SSB (Small RNA binding exonuclease protection factor La), Canis lupus [E2RH09]

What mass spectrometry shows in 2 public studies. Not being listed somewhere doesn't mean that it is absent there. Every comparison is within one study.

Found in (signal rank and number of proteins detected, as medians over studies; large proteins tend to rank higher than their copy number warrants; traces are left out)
  endothelial colony-forming cells — rank 660 of 7200 (1 study)
  SI-6 cells (Canis lupus familiaris with Influenza A virus) — rank 620 of 1300 (1 study)
  MDCK cells (Canis lupus familiaris with Influenza A virus) — rank 780 of 1300 (1 study)